## Small molecules identified in human infant stool by untargeted LC-MS/MS

Stool samples were collected from infants taking part in a study of how eating behaviour develops early in life. Metabolites were extracted and profiled by reversed-phase liquid chromatography with tandem mass spectrometry in positive ion mode. Compounds were named by matching fragmentation spectra against reference libraries, so only molecules with library spectra can be named.

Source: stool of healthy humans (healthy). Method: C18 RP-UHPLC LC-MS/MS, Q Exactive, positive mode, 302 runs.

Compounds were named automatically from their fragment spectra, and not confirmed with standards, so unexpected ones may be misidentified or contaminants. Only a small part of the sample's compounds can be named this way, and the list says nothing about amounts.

• Cholic acid [identified in 180 of 302 runs]
• Indolelactic acid [identified in 106 of 302 runs]
• N,N'-Diacetylcadaverine [identified in 105 of 302 runs]
• Methionine [identified in 86 of 302 runs]
• Glycocholic acid [identified in 85 of 302 runs]
• Tyrosyl-proline [identified in 84 of 302 runs]
• N1-Acetylspermidine [identified in 78 of 302 runs]
• Pantothenic acid [identified in 63 of 302 runs]
• Urocanic acid [identified in 63 of 302 runs]
• 3a-7,12-Diketo-cholanic acid [identified in 60 of 302 runs]
• 12-Ketolithocholic acid [identified in 57 of 302 runs]
• Riboflavin [identified in 54 of 302 runs]
• N,N'-Diacetylputrescine [identified in 51 of 302 runs]
• Tetrahydroharman-3-carboxylic acid [identified in 48 of 302 runs]
• N-Acetylputrescine [identified in 36 of 302 runs]
• Arginine [identified in 35 of 302 runs]
• Lithocholic acid [identified in 32 of 302 runs]
• Valylproline [identified in 32 of 302 runs]
• N-Acetyltryptophan [identified in 31 of 302 runs]
• Phenylacetylglutamine [identified in 30 of 302 runs]
• Glycoursodeoxycholic acid [identified in 28 of 302 runs]
• Phenylacetylglutamic acid [identified in 28 of 302 runs]
• Hypaphorine [identified in 27 of 302 runs]
• N-Acetylphenylalanine [identified in 25 of 302 runs]
• Spermidine [identified in 25 of 302 runs]
• N6-Threonylcarbamoyladenosine [identified in 24 of 302 runs]
• Fructosyl-lysine [identified in 23 of 302 runs]
• Thr-Phe [identified in 18 of 302 runs]
• Trihydroxycholestanoic acid [identified in 18 of 302 runs]
• Valylphenylalanine [identified in 18 of 302 runs]

Bile acids are prominent, including primary forms such as cholic and glycocholic acid and bacterially modified ones such as lithocholic and 12-ketolithocholic acid, reflecting both host secretion and gut microbial transformation. Acetylated polyamines (N,N'-diacetylcadaverine, N1-acetylspermidine, acetylputrescine) and indolelactic acid are typical products of gut bacterial metabolism, indolelactic acid notably so of bifidobacteria. Plant-derived compounds such as hypaphorine most likely come from the diet.